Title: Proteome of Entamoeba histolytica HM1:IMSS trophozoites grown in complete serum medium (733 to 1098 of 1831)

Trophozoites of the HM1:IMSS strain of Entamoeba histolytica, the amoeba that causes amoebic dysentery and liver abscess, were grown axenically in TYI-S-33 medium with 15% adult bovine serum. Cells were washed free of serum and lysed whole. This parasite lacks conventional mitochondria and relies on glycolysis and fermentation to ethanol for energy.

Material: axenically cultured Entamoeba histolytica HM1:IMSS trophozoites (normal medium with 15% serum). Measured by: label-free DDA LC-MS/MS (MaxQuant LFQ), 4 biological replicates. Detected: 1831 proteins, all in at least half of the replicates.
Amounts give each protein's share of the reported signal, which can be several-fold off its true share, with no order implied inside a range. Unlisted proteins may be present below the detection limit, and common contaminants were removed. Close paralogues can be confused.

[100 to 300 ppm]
symbol,protein
EHI_007480,"Villin, putative"
EHI_013190,Uncharacterized protein
EHI_013890,40S ribosomal protein S6
EHI_022950,DnaJ family protein
EHI_026480,"(2r)-phospho-3-sulfolactate synthase, putative"
EHI_039070,"Actin, putative"
EHI_039480,"Rho guanine nucleotide exchange factor, putative"
EHI_051870,peptidylprolyl isomerase
EHI_067970,"Chorein, putative"
EHI_077530,Uncharacterized protein
EHI_089880,"AP-1 complex subunit mu-2, putative"
EHI_092620,Uncharacterized protein
EHI_105250,"Ras GTPase-activating protein, putative"
EHI_112850,Uncharacterized protein
EHI_114330,Uncharacterized protein
EHI_118270,Pore-forming peptide amoebapore C
EHI_118820,Phospholipase B-like
EHI_136210,Gamma-soluble NSF attachment protein
EHI_140310,Leucine-rich repeat containing protein
EHI_147720,Serine/threonine-protein phosphatase
EHI_151990,"RNA-binding protein, putative"
EHI_193080,"60S ribosomal protein L9, putative"
EhRab8B,Rab family GTPase
EhRabM3,Rab family GTPase
EIF6,Eukaryotic translation initiation factor 6
Q4QT07,Rab GTPase
Vps35-1,Vacuolar protein sorting 35

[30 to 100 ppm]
gene,name
A-TUB,Tubulin alpha chain
CL6EHI_000910,EhSly1
CL6EHI_143580,UMP-CMP kinase
CP8,Cysteine protease 8
cpn60,Chaperonin 1 60 kDa
CS 3,Cysteine synthase 3
dpp,Dipeptidyl-peptidase
EhGDH,D-glycerate dehydrogenase
EHI_000240,"Guanine nucleotide-binding protein subunit beta, putative"
EHI_000900,NEDD8-activating enzyme E1 regulatory subunit
EHI_003010,NEDD8 carrier protein
EHI_004170,LIM zinc finger domain containing protein
EHI_004610,Phosphoribulokinase /uridine kinase family protein
EHI_004860,Ras family GTPase
EHI_005100,"Eukaryotic translation initiation factor 2 alpha subunit, putative"
EHI_005870,"Proteasome regulatory subunit, putative"
EHI_006030,"Deoxyhypusine synthase, putative"
EHI_006050,Serine/threonine-protein phosphatase
EHI_006130,phosphatidylinositol 3-kinase
EHI_006700,"Thioredoxin, putative"
EHI_006830,CUE domain-containing protein
EHI_007000,WH2 domain-containing protein
EHI_007020,Uncharacterized protein
EHI_008120,Uncharacterized protein
EHI_009510,TBC domain containing protein
EHI_010060,RNA recognition motif domain containing protein
EHI_010510,Variant sh3 domain containing protein
EHI_010720,"Ras GTPase-activating protein, putative"
EHI_010730,"Vacuolar sorting protein 26, putative"
EHI_011550,Uncharacterized protein
EHI_011870,proteasome endopeptidase complex
EHI_011950,Serine/threonine-protein phosphatase
EHI_012170,VWFA domain-containing protein
EHI_012190,Brix domain containing protein
EHI_013030,Uncharacterized protein
EHI_013860,Chorein N-terminal domain-containing protein
EHI_013910,RRM domain-containing protein
EHI_015230,Uncharacterized protein
EHI_015280,"UDP-glucose:glycoprotein glucosyltransferase, putative"
EHI_017030,RNA recognition motif domain containing protein
EHI_017600,Serine/threonine-protein phosphatase
EHI_017690,Uncharacterized protein
EHI_017750,Uncharacterized protein
EHI_020360,K Homology domain-containing protein
EHI_021230,"Rho guanine nucleotide exchange factor, putative"
EHI_021450,"40S ribosomal protein S28, putative"
EHI_023260,nicotinate phosphoribosyltransferase
EHI_023270,"Ras guanine nucleotide exchange factor, putative"
EHI_023410,DAGKc domain-containing protein
EHI_024470,proteasome endopeptidase complex
EHI_024590,Sec7 domain protein
EHI_026470,Uncharacterized protein
EHI_027550,"Thioredoxin, putative"
EHI_027600,"4-methyl-5(B-hydroxyethyl)-thiazol monophosphate biosynthesis enzyme, putative"
EHI_027650,CCR4-NOT transcription complex subunit 11
EHI_027800,"Galactose binding lectin 35 kDa subunit, putative"
EHI_028950,"Beta-1,4-mannosyltransferase"
EHI_029210,Proteasome subunit alpha type
EHI_029550,Uncharacterized protein
EHI_029560,Glutamine--fructose-6-phosphate aminotransferase [isomerizing]
EHI_031240,Serine/threonine-protein phosphatase
EHI_031250,"Signal peptidase, putative"
EHI_031390,Uncharacterized protein
EHI_034710,"Heat shock protein, putative"
EHI_035510,Uncharacterized protein
EHI_036530,"40S ribosomal protein S27a, putative"
EHI_037140,"Receptor protein kinase, putative"
EHI_037160,LIM zinc-binding domain-containing protein
EHI_039330,Uncharacterized protein
EHI_039350,sphinganine-1-phosphate aldolase
EHI_040260,HEAT repeat domain containing protein
EHI_040440,Uncharacterized protein
EHI_040650,Pep3/Vps18 beta-propeller domain-containing protein
EHI_044730,Peptidyl-prolyl cis-trans isomerase
EHI_045290,"Calpain family cysteine protease, putative"
EHI_046650,"Gal/GalNAc lectin heavy subunit, putative"
EHI_048240,Uncharacterized protein
EHI_048700,E2 ubiquitin-conjugating enzyme
EHI_049660,UDP-N-acetylglucosamine transferase subunit ALG14
EHI_049670,Axoneme-associated protein mst101
EHI_049950,Uncharacterized protein
EHI_050120,TLDc domain-containing protein
EHI_050760,NAD(+) diphosphatase
EHI_053170,"RNA-binding protein, putative"
EHI_053830,"La ribonucleoprotein, putative"
EHI_054180,Protein SEY1 homolog 2
EHI_054230,"Proteasome regulatory subunit, putative"
EHI_054530,Serine carboxypeptidase (S28) family protein
EHI_054740,"60S ribosomal protein L17, putative"
EHI_056390,"V-type ATPase, D subunit, putative"
EHI_056490,"20 kDa antigen, putative"
EHI_057700,Transmembrane protein
EHI_059680,Uncharacterized protein
EHI_059890,TLDc domain-containing protein
EHI_063340,"Prefoldin, alpha subunit"
EHI_064450,HEAT repeat domain containing protein
EHI_064500,Protein tyrosine kinase domain-containing protein
EHI_064670,Uncharacterized protein
EHI_064700,"Autophagy protein apg7, putative"
EHI_064710,Large ribosomal subunit protein uL4
EHI_065310,"Glycoprotein FP21, putative"
EHI_065670,"Cation-transporting P-typeATPase, putative"
EHI_065710,Uncharacterized protein
EHI_065800,"Aha1 domain protein, putative"
EHI_067260,Uncharacterized protein
EHI_068210,"HAD hydrolase, family IA, variant 3"
EHI_068500,Uncharacterized protein
EHI_068600,non-specific serine/threonine protein kinase
EHI_068650,Uncharacterized protein
EHI_068750,V-type proton ATPase subunit H
EHI_069510,Uncharacterized protein
EHI_072050,"Viral A-type inclusion protein repeat, putative"
EHI_072060,Thioredoxin domain-containing protein
EHI_074020,V-type proton ATPase subunit a
EHI_074170,Long chain 3-ketoacyl-CoA thiolase
EHI_077270,"rRNA biogenesis protein RRP5, putative"
EHI_078310,Sulfite exporter TauE/SafE family protein
EHI_078580,HECT-type E3 ubiquitin transferase
EHI_078710,Proteasome subunit beta
EHI_079300,"Long-chain-fatty-acid--CoA ligase, putative"
EHI_081280,"Rho guanine nucleotide exchange factor, putative"
EHI_081710,Uncharacterized protein
EHI_082590,"Glutamic acid-rich protein, putative"
EHI_083120,60S ribosomal export protein NMD3
EHI_085060,Uncharacterized protein
EHI_086110,High mobility group (HMG) box domain containing protein
EHI_087610,Uncharacterized protein
EHI_091090,Ras family GTPase
EHI_092370,Macrophage migration inhibitory factor-like protein
EHI_092420,"Ras guanine nucleotide exchange factor, putative"
EHI_093330,"Helix-turn-helix protein, putative"
EHI_093740,Uncharacterized protein
EHI_093850,"Viral A-type inclusion protein repeat, putative"
EHI_093860,MIT domain protein
EHI_093870,Phosphoglycerate mutase domain family protein
EHI_095050,Arf-GAP domain-containing protein
EHI_095810,CYRIA/CYRIB Rac1 binding domain-containing protein
EHI_095890,DNA-directed RNA polymerase subunit
EHI_095940,non-specific serine/threonine protein kinase
EHI_096320,MRH domain-containing protein
EHI_096350,Uncharacterized protein
EHI_096370,Saposin B-type domain-containing protein
EHI_096570,lysozyme
EHI_098000,Uncharacterized protein
EHI_098550,NEDD8-activating enzyme E1 catalytic subunit
EHI_098850,Serine/threonine-protein phosphatase 2A activator
EHI_099350,Uncharacterized protein
EHI_099720,Nucleoplasmin-like domain-containing protein
EHI_100480,MIR domain protein
EHI_103780,Dolichyl-diphosphooligosaccharide--protein glycosyltransferase subunit OST2
EHI_103830,"tRNA (Cytosine-5-)-methyltransferase, putative"
EHI_104450,Uncharacterized protein
EHI_104580,Uncharacterized protein
EHI_106690,aspartyl aminopeptidase
EHI_109990,Transmembrane protein
EHI_110000,Uncharacterized protein
EHI_110250,Protein kinase domain containing protein
EHI_110510,HD domain-containing protein
EHI_110570,very-long-chain (3R)-3-hydroxyacyl-CoA dehydratase
EHI_110830,Leucine-rich repeat containing protein
EHI_111000,3-ketoacyl-CoA synthase
EHI_112800,JAB1/MPN/MOV34 metalloenzyme domain-containing protein
EHI_113900,"Prefoldin subunit 2, putative"
EHI_113910,Thioredoxin domain-containing protein
EHI_117890,Rab family GTPase
EHI_118050,Beta'-coat protein
EHI_118180,"Cullin, putative"
EHI_118780,WD domain containing protein
EHI_119950,Leucine-rich repeat containing protein
EHI_120590,Uncharacterized protein
EHI_122800,Coronin
EHI_122850,AP complex mu/sigma subunit domain-containing protein
EHI_124850,"40S ribosomal protein S11, putative"
EHI_125690,Uncharacterized protein
EHI_125930,"Protein kinase, putative"
EHI_126220,"Zinc finger protein, putative"
EHI_126310,small monomeric GTPase
EHI_127040,"Ras guanine nucleotide exchange factor, putative"
EHI_127410,non-specific serine/threonine protein kinase
EHI_127430,Uncharacterized protein
EHI_127830,"Long-chain-fatty-acid--CoA ligase, putative"
EHI_128150,RWD domain-containing protein
EHI_128450,DNA sliding clamp PCNA
EHI_129770,Eukaryotic translation initiation factor eIF-5
EHI_130660,Autophagy-related protein
EHI_130720,Uncharacterized protein
EHI_130990,"Nuclear movement protein, putative"
EHI_131130,EamA domain-containing protein
EHI_131230,"Actin, putative"
EHI_131470,Ribosome biogenesis protein Nop10
EHI_131540,"Rho guanine nucleotide exchange factor, putative"
EHI_132040,CBM20 domain-containing protein
EHI_132880,protein-synthesizing GTPase
EHI_133530,DNA double-strand break repair Rad50 ATPase
EHI_134610,"DEAD/DEAH box helicase, putative"
EHI_135420,Glucosidase 2 subunit beta
EHI_136180,"Proteasome regulatory subunit, putative"
EHI_136400,Lecithin:cholesterol acyltransferase domain-containing protein
EHI_138020,Ribokinase
EHI_138480,"Iron-sulfur flavoprotein, putative"
EHI_140240,"Deoxycytidine triphosphate deaminase, putative"
EHI_140300,CCDC22 N-terminal domain-containing protein
EHI_140330,"Protein kinase, putative"
EHI_140360,Ral GTPase-activating protein subunit alpha/beta N-terminal domain-containing protein
EHI_140590,ethanolamine-phosphate cytidylyltransferase
EHI_140610,Eukaryotic translation initiation factor 3 subunit C N-terminal domain-containing protein
EHI_141830,Threonylcarbamoyladenosine tRNA methylthiotransferase
EHI_141860,"Phosphoinositide phosphatase, putative"
EHI_141930,"Protein kinase, putative"
EHI_141990,"60S ribosomal protein L7, putative"
EHI_142960,Wntless-like transmembrane domain-containing protein
EHI_143440,"Calmodulin, putative"
EHI_143550,PCI domain-containing protein
EHI_143620,Uncharacterized protein
EHI_146510,Rab family GTPase
EHI_146790,Signal recognition particle subunit SRP68
EHI_146950,"Acid phosphatase, putative"
EHI_147550,Nucleoplasmin-like domain-containing protein
EHI_148160,"Cullin, putative"
EHI_148240,Uncharacterized protein
EHI_148480,WD domain containing protein
EHI_148500,"Ras guanine nucleotide exchange factor, putative"
EHI_148810,EF-hand calcium-binding domain containing protein
EHI_148900,"Protein kinase, putative"
EHI_149860,Carbohydrate kinase PfkB domain-containing protein
EHI_151270,"Rap/Ran GTPase activating protein, putative"
EHI_151280,Uncharacterized protein
EHI_151430,Guanine deaminase
EHI_151640,HEAT repeat domain containing protein
EHI_151810,Eukaryotic translation initiation factor 5A
EHI_151930,Haloacid dehalogenase-like hydrolase
EHI_152340,ethanolamine kinase
EHI_152670,Malate dehydrogenase
EHI_152680,"EH-domain containing protein, putative"
EHI_153190,Proteasome subunit alpha type
EHI_155250,Uncharacterized protein
EHI_155420,"Prefoldin subunit 6, putative"
EHI_155590,Uncharacterized protein
EHI_155660,Elongation factor-like 1
EHI_155700,J domain-containing protein
EHI_155730,"1-acyl-glycerol-3-phosphate acyltransferase, putative"
EHI_156310,"Ribonuclease, putative"
EHI_158100,Smr domain-containing protein
EHI_158220,"Zinc finger, c2h2 type domain containing protein"
EHI_158310,Short chain dehydrogenase family protein
EHI_159300,RhoGAP domain containing protein
EHI_159730,Glycylpeptide N-tetradecanoyltransferase
EHI_159860,"Type A flavoprotein, putative"
EHI_161650,Bacterial pre-peptidase c-terminal domain containing protein
EHI_161900,TLDc domain-containing protein
EHI_162560,Uncharacterized protein
EHI_164490,"Phosphopantothenoylcysteine decarboxylase/phosphopantothenate--cysteine ligase, putative"
EHI_164500,"Sec61 alpha subunit, putative"
EHI_164900,Rab family GTPase
EHI_165160,Uncharacterized protein
EHI_166480,Ral GTPase-activating protein subunit alpha/beta N-terminal domain-containing protein
EHI_167620,Protein phosphatase domain-containing protein
EHI_167660,Arrestin C-terminal-like domain-containing protein
EHI_167710,BRO1 domain-containing protein
EHI_167940,SH3 domain-containing protein
EHI_168370,WD domain containing protein
EHI_169240,"Thioredoxin, putative"
EHI_169580,"Nucleoside transporter, putative"
EHI_169820,SNF7 family protein
EHI_174890,PCI domain containing protein
EHI_175400,Rhodanese domain-containing protein
EHI_175440,"Non-transporter ABC protein, putative"
EHI_176700,AIG1 family protein
EHI_177440,Uncharacterized protein
EHI_178490,Isopentenyl phosphate kinase
EHI_178670,"Aldose reductase, putative"
EHI_178890,Uncharacterized protein
EHI_179390,"Translation initiation factor, putative"
EHI_179970,"Proteasome regulatory subunit, putative"
EHI_181140,MIB/HERC2 domain-containing protein
EHI_181530,Rhodanese domain-containing protein
EHI_182470,Nuclear transport factor 2
EHI_182520,"DNAJ homolog subfamily A member 1, putative"
EHI_182700,Small glutamine-rich tetratricopeptide repeat-containing protein
EHI_182730,Uncharacterized protein
EHI_182930,RhoGAP domain containing protein
EHI_182970,Endoplasmic reticulum-Golgi intermediate compartment protein 3
EHI_183010,Dolichyl-diphosphooligosaccharide--protein glycosyltransferase 48 kDa subunit
EHI_183430,NadR/Ttd14 AAA domain-containing protein
EHI_183510,"Nuclear pore protein, putative"
EHI_183570,START domain-containing protein
EHI_186340,Glucosamine 6-phosphate N-acetyltransferase
EHI_186790,Protein SCAI
EHI_186800,Saposin B-type domain-containing protein
EHI_186820,Protein kinase domain containing protein
EHI_186990,"Tyrosine kinase, putative"
EHI_187040,"Phosphofructokinase, putative"
EHI_187280,"Transcription initiation factor SPT5, putative"
EHI_187800,von willebrand factor type a domain containing protein
EHI_188100,VHS domain-containing protein
EHI_188110,"Protein kinase, putative"
EHI_188820,Uncharacterized protein
EHI_188930,PH-protein kinase domain containing protein
EHI_189540,RRM domain-containing protein
EHI_189860,"Glycerophosphoryl diester phosphodiesterase, putative"
EHI_189990,Ras-related protein Rab-7b
EHI_190440,small monomeric GTPase
EHI_192450,small monomeric GTPase
EHI_192460,"Diaphanous protein, homolog 1, putative"
EHI_192960,PH domain containing protein
EHI_194220,Protein phosphatase domain-containing protein
EHI_194400,SNF7 family protein
EHI_196530,small monomeric GTPase
EHI_196890,AP-1 complex subunit gamma
EHI_197810,"Actin, putative"
EHI_198950,WD-repeat protein
EHI_199580,Uncharacterized protein
EHI_200220,"Proteasome regulatory subunit, putative"
EHI_200230,"Cell surface protease gp63, putative"
EHI_200730,protein-serine/threonine phosphatase
EHI_201420,TLDc domain-containing protein
EhRab11D,Rab family GTPase
EhRab21,Ras-related protein Rab-21
EhRab2B,Rab family GTPase
EhRAB7B,Ras-related protein Rab-7b
EhRabH,Rab family GTPase
EhRabK3,Rab family GTPase
EhRabX13,Rab family GTPase
fus6,FUS6-GPS1 homologue
H3,Histone H3
HSP16,Small heat shock protein
ICP2,Amoebiasin-2
O15570,Cysteine synthase
Q1EQ09,EhSyntaxin 1A
Q1EQ21,AP-2 complex subunit alpha
Q1EQ34,Coatomer subunit delta
Q1EQ39,Coatomer subunit beta
Q1EQ42,EhEmp24B
Q1EQ49,Protein transport protein SEC23
Q761W9,non-specific serine/threonine protein kinase
rpl27a-3,Large ribosomal subunit protein uL15C
SREHP,Serine-rich 25 kDa antigen protein
SYBL2,Longin-type vesicle-associated membrane protein putative
trf1,TATA-box-binding protein-like 1